## M0Y8I0 – Uncharacterized protein in Hordeum vulgare

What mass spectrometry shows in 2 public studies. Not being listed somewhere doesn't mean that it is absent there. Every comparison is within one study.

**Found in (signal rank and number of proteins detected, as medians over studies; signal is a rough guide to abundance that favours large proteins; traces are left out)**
• root [no. 570 of 1900 (1 study)]
• root tip [no. 930 of 3900 (1 study)]
• shoot [no. 820 of 1800 (1 study)]

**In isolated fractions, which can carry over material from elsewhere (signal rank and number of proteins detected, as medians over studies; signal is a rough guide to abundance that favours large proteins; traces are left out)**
• root tip, chromosome-depleted fraction [no. 710 of 4200 (1 study)]
• root tip, chromosomes [no. 670 of 3400 (1 study)]

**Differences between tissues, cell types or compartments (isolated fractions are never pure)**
• shoot vs root, untreated — Hordeum vulgare — 1.7x lower (n=3)